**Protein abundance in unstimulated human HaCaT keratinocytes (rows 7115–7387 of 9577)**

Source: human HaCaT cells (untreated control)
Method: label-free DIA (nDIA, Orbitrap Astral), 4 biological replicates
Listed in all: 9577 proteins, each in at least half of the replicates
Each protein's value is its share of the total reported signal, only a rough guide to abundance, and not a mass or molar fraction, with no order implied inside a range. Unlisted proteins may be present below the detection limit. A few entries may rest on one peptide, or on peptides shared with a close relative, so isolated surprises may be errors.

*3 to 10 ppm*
Gene name	Description
ADCK1	AarF domain-containing protein kinase 1
ADCY3	Adenylate cyclase type 3
AEBP2	Zinc finger protein AEBP2
AFF1	AF4/FMR2 family member 1
ALMS1	Centrosome-associated protein ALMS1
ANAPC15	Anaphase-promoting complex subunit 15
ANKRD12	Ankyrin repeat domain-containing protein 12
ANKRD16	Ankyrin repeat domain-containing protein 16
ANKRD34C	Ankyrin repeat domain-containing protein 34C
ANKRD50	Ankyrin repeat domain-containing protein 50
ANTXR1	Anthrax toxin receptor 1
ARF1	ADP-ribosylation factor 1
ARHGEF39	Rho guanine nucleotide exchange factor 39
ARID4A	AT-rich interactive domain-containing protein 4A
ARMCX5	Armadillo repeat-containing X-linked protein 5
ASAP3	Arf-GAP with SH3 domain, ANK repeat and PH domain-containing protein 3
ASMTL	Probable bifunctional dTTP/UTP pyrophosphatase/methyltransferase protein
ATF2	Cyclic AMP-dependent transcription factor ATF-2
BANP	Protein BANP
BBS2	BBSome complex member BBS2
BEND3	BEN domain-containing protein 3
BNIP3L	BCL2/adenovirus E1B 19 kDa protein-interacting protein 3-like
BORCS8	BLOC-1-related complex subunit 8
BRWD3	Bromodomain and WD repeat-containing protein 3
BSPRY	B box and SPRY domain-containing protein
BTBD2	BTB/POZ domain-containing protein 2
C2orf69	Mitochondrial protein C2orf69
C3orf33	Protein C3orf33
C5orf24	UPF0461 protein C5orf24
CALCOCO1	Calcium-binding and coiled-coil domain-containing protein 1
CARD10	Caspase recruitment domain-containing protein 10
CBLC	E3 ubiquitin-protein ligase CBL-C
CDC42EP3	Cdc42 effector protein 3
CDCA2	Cell division cycle-associated protein 2
CDH24	Cadherin-24
CDK2AP1	Cyclin-dependent kinase 2-associated protein 1
CENPQ	Centromere protein Q
CEP192	Centrosomal protein of 192 kDa
CFAP410	Cilia- and flagella-associated protein 410
CHCHD5	Coiled-coil-helix-coiled-coil-helix domain-containing protein 5
CLCA2	Calcium-activated chloride channel regulator 2
CLCNKB	Chloride channel protein ClC-Kb
CLK4	Dual specificity protein kinase CLK4
COX10	Protoheme IX farnesyltransferase, mitochondrial
CTDNEP1	CTD nuclear envelope phosphatase 1
CUL7	Cullin-7
CXXC5	CXXC-type zinc finger protein 5
DCAF16	DDB1- and CUL4-associated factor 16
DESI2	Deubiquitinase DESI2
DGAT1	Diacylglycerol O-acyltransferase 1
DIS3L	DIS3-like exonuclease 1
DNA2	DNA replication ATP-dependent helicase/nuclease DNA2
DNAAF2	Protein kintoun
DNAJC14	DnaJ homolog subfamily C member 14
DPP4	Dipeptidyl peptidase 4
DTX3	Probable E3 ubiquitin-protein ligase DTX3
DUSP6	Dual specificity protein phosphatase 6
DYRK1A	Dual specificity tyrosine-phosphorylation-regulated kinase 1A
ELAC1	Zinc phosphodiesterase ELAC protein 1
EME1	Structure-specific endonuclease subunit EME1
ENGASE	Cytosolic endo-beta-N-acetylglucosaminidase
ENTPD6	Ectonucleoside triphosphate diphosphohydrolase 6
EPC2	Enhancer of polycomb homolog 2
ERVK3-1	Endogenous retrovirus group K3 member 1
ETNK2	Ethanolamine kinase 2
EXTL2	Exostosin-like 2
EZH1	Histone-lysine N-methyltransferase EZH1
F13A1	Coagulation factor XIII A chain
FANCA	Fanconi anemia group A protein
FBXW11	F-box/WD repeat-containing protein 11
FBXW2	F-box/WD repeat-containing protein 2
FGD3	FYVE, RhoGEF and PH domain-containing protein 3
FGD5	FYVE, RhoGEF and PH domain-containing protein 5
FHIP1A	FHF complex subunit HOOK-interacting protein 1A
FIRRM	FIGNL1-interacting regulator of recombination and mitosis
FKRP	Ribitol 5-phosphate transferase FKRP
FOXJ3	Forkhead box protein J3
FOXP4	Forkhead box protein P4
GAMT	Guanidinoacetate N-methyltransferase
GCAT	2-amino-3-ketobutyrate coenzyme A ligase, mitochondrial
GDPGP1	GDP-D-glucose phosphorylase 1
GJA1	Gap junction alpha-1 protein
GMEB1	Glucocorticoid modulatory element-binding protein 1
GORAB	RAB6-interacting golgin
GPATCH2	G patch domain-containing protein 2
GPRIN1	G protein-regulated inducer of neurite outgrowth 1
GTF2A2	Transcription initiation factor IIA subunit 2
GTPBP3	5-taurinomethyluridine-[tRNA] synthase subunit GTPB3, mitochondrial
H2BC1	Histone H2B type 1-A
HABP4	Intracellular hyaluronan-binding protein 4
HLTF	Helicase-like transcription factor
HMGXB4	HMG domain-containing protein 4
HPSE	Heparanase
ICE1	Little elongation complex subunit 1
IFI27L2	Interferon alpha-inducible protein 27-like protein 2
IGFBP7	Insulin-like growth factor-binding protein 7
ING2	Inhibitor of growth protein 2
ING3	Inhibitor of growth protein 3
IRF5	Interferon regulatory factor 5
ITGB8	Integrin beta-8
ITPRIPL2	Inositol 1,4,5-trisphosphate receptor-interacting protein-like 2
JPH1	Junctophilin-1
KBTBD7	Kelch repeat and BTB domain-containing protein 7
KHDC4	KH homology domain-containing protein 4
KIAA0930	Uncharacterized protein KIAA0930
KLF13	Krueppel-like factor 13
KLHL25	Kelch-like protein 25
LCN2	Neutrophil gelatinase-associated lipocalin
LRCH2	Leucine-rich repeat and calponin homology domain-containing protein 2
LYPD1	Ly6/PLAUR domain-containing protein 1
LZTS2	Leucine zipper putative tumor suppressor 2
MALSU1	Mitochondrial assembly of ribosomal large subunit protein 1
MAP3K6	Mitogen-activated protein kinase kinase kinase 6
MAPK7	Mitogen-activated protein kinase 7
MBIP	MAP3K12-binding inhibitory protein 1
MBOAT1	Membrane-bound glycerophospholipid O-acyltransferase 1
MBOAT2	Membrane-bound glycerophospholipid O-acyltransferase 2
MCEE	Methylmalonyl-CoA epimerase, mitochondrial
MEST	Mesoderm-specific transcript homolog protein
MEX3B	RNA-binding protein MEX3B
MGAT4B	Alpha-1,3-mannosyl-glycoprotein 4-beta-N-acetylglucosaminyltransferase B
MICALL2	MICAL-like protein 2
MOB3B	MOB kinase activator 3B
MSL2	E3 ubiquitin-protein ligase MSL2
MTMR4	Phosphatidylinositol-3,5-bisphosphate 3-phosphatase MTMR4
MYO5C	Unconventional myosin-Vc
NACC2	Nucleus accumbens-associated protein 2
NAP1L5	Nucleosome assembly protein 1-like 5
NARF	Nuclear prelamin A recognition factor
NBL1	Neuroblastoma suppressor of tumorigenicity 1
NDEL1	Nuclear distribution protein nudE-like 1
NFKBIE	NF-kappa-B inhibitor epsilon
NHLRC3	NHL repeat-containing protein 3
NHS	Actin remodeling regulator NHS
NOMO1	BOS complex subunit NOMO1
NPRL3	GATOR1 complex protein NPRL3
NSUN3	tRNA (cytosine(34)-C(5))-methyltransferase, mitochondrial
NUDT6	Nucleoside diphosphate-linked moiety X motif 6
ODF2	Outer dense fiber protein 2
PARVB	Beta-parvin
PBX1	Pre-B-cell leukemia transcription factor 1
PCTP	Phosphatidylcholine transfer protein
PDCD7	Programmed cell death protein 7
PDE4A	3',5'-cyclic-AMP phosphodiesterase 4A
PDE8A	High affinity cAMP-specific and IBMX-insensitive 3',5'-cyclic phosphodiesterase 8A
PDSS1	All trans-polyprenyl-diphosphate synthase PDSS1
PGPEP1	Pyroglutamyl-peptidase 1
PHF21A	PHD finger protein 21A
PIGP	Phosphatidylinositol N-acetylglucosaminyltransferase subunit P
PIP5K1C	Phosphatidylinositol 4-phosphate 5-kinase type-1 gamma
PITPNC1	Cytoplasmic phosphatidylinositol transfer protein 1
PKN3	Serine/threonine-protein kinase N3
PLCE1	1-phosphatidylinositol 4,5-bisphosphate phosphodiesterase epsilon-1
PLCG2	1-phosphatidylinositol 4,5-bisphosphate phosphodiesterase gamma-2
PLXDC2	Plexin domain-containing protein 2
PMP2	Myelin P2 protein
PNPLA2	Patatin-like phospholipase domain-containing protein 2
POC5	Centrosomal protein POC5
POLR3H	DNA-directed RNA polymerase III subunit RPC8
POMT1	Protein O-mannosyl-transferase 1
POTEJ	POTE ankyrin domain family member J
PPP1R16A	Protein phosphatase 1 regulatory subunit 16A
PPP3CC	Serine/threonine-protein phosphatase 2B catalytic subunit gamma isoform
PPTC7	Protein phosphatase PTC7 homolog
PRKCZ	Protein kinase C zeta type
PRR11	Proline-rich protein 11
PRR12	Proline-rich protein 12
PRSS23	Serine protease 23
PSD4	PH and SEC7 domain-containing protein 4
PTGS2	Prostaglandin G/H synthase 2
PXK	PX domain-containing protein kinase-like protein
R3HCC1	R3H and coiled-coil domain-containing protein 1
RAB15	Ras-related protein Rab-15
RAB24	Ras-related protein Rab-24
RAD54B	DNA repair and recombination protein RAD54B
RALGAPA2	Ral GTPase-activating protein subunit alpha-2
RARG	Retinoic acid receptor gamma
RBFA	Putative ribosome-binding factor A, mitochondrial
RBM23	Probable RNA-binding protein 23
RBPMS2	RNA-binding protein with multiple splicing 2
RFLNB	Refilin-B
RFXAP	Regulatory factor X-associated protein
RGPD5	RANBP2-like and GRIP domain-containing protein 5/6
RMI1	RecQ-mediated genome instability protein 1
RNF141	RING finger protein 141
RNF145	RING finger protein 145
RNPC3	RNA-binding region-containing protein 3
RRM2B	Ribonucleoside-diphosphate reductase subunit M2 B
RTTN	Rotatin
SASH1	SAM and SH3 domain-containing protein 1
SEC11C	Signal peptidase complex catalytic subunit SEC11C
SELENBP1	Methanethiol oxidase
SEMA3F	Semaphorin-3F
SETMAR	Histone-lysine N-methyltransferase SETMAR
SH2D3A	SH2 domain-containing protein 3A
SIN3B	Paired amphipathic helix protein Sin3b
SINHCAF	SIN3-HDAC complex-associated factor
SIX4	Homeobox protein SIX4
SKI	Ski oncogene
SKP2	S-phase kinase-associated protein 2
SLBP	Histone RNA hairpin-binding protein
SLC12A5	Solute carrier family 12 member 5
SLC16A13	Monocarboxylate transporter 13
SLC16A7	Monocarboxylate transporter 2
SLC35F2	Solute carrier family 35 member F2
SLC37A2	Glucose-6-phosphate exchanger SLC37A2
SLC50A1	Sugar transporter SWEET1
SLC6A2	Sodium-dependent noradrenaline transporter
SMIM26	Small integral membrane protein 26
SMPD1	Sphingomyelin phosphodiesterase
SMPDL3A	Cyclic GMP-AMP phosphodiesterase SMPDL3A
SNAP47	Synaptosomal-associated protein 47
SORT1	Sortilin
SPHK2	Sphingosine kinase 2
STAT4	Signal transducer and activator of transcription 4
STYX	Serine/threonine/tyrosine-interacting protein
SUPT20H	Transcription factor SPT20 homolog
SVIP	Small VCP/p97-interacting protein
TAB3	TGF-beta-activated kinase 1 and MAP3K7-binding protein 3
TAFAZZIN	Tafazzin
TBC1D20	TBC1 domain family member 20
TCTN3	Tectonic-3
TENT2	Poly(A) RNA polymerase GLD2
TIMM10B	Mitochondrial import inner membrane translocase subunit Tim10 B
TINF2	TERF1-interacting nuclear factor 2
TLCD1	TLC domain-containing protein 1
TLR3	Toll-like receptor 3
TM7SF3	Transmembrane 7 superfamily member 3
TMC4	Voltage-gated chloride channel TMC4
TMCC1	Transmembrane and coiled-coil domains protein 1
TMCO4	Transmembrane and coiled-coil domain-containing protein 4
TMEM128	Transmembrane protein 128
TMEM161A	Transmembrane protein 161A
TMEM168	Transmembrane protein 168
TMEM186	Transmembrane protein 186
TMEM208	Transmembrane protein 208
TMEM231	Transmembrane protein 231
TMEM62	Transmembrane protein 62
TMEM65	Transmembrane protein 65
TOMM40L	Mitochondrial import receptor subunit TOM40B
TPST1	Protein-tyrosine sulfotransferase 1
TRAF7	E3 ubiquitin-protein ligase TRAF7
TRIM13	E3 ubiquitin-protein ligase TRIM13
TTC7A	Tetratricopeptide repeat protein 7A
TXNRD3	Thioredoxin reductase 3
UBN2	Ubinuclein-2
UIMC1	BRCA1-A complex subunit RAP80
ULBP2	UL16-binding protein 2
UMAD1	UBAP1-MVB12-associated (UMA)-domain containing protein 1
UNC119	Protein unc-119 homolog A
UPK2	Uroplakin-2
USP42	Ubiquitin carboxyl-terminal hydrolase 42
USP43	Ubiquitin carboxyl-terminal hydrolase 43
USP54	Ubiquitin carboxyl-terminal hydrolase 54
UTP23	rRNA-processing protein UTP23 homolog
VPS13B	Intermembrane lipid transfer protein VPS13B
VSIR	V-type immunoglobulin domain-containing suppressor of T-cell activation
WBP4	WW domain-binding protein 4
WDR20	WD repeat-containing protein 20
WDR83OS	PAT complex subunit Asterix
WHR1	Winged helix repair factor 1
XRCC3	DNA repair protein XRCC3
XYLB	Xylulose kinase
YIPF1	Protein YIPF1
YY1AP1	YY1-associated protein 1
ZDHHC7	Palmitoyltransferase ZDHHC7
ZFAND1	AN1-type zinc finger protein 1
ZFHX3	Zinc finger homeobox protein 3
ZFY	Zinc finger Y-chromosomal protein
ZFYVE27	Protrudin
ZNF106	Zinc finger protein 106
ZNF22	Zinc finger protein 22
ZNF800	Zinc finger protein 800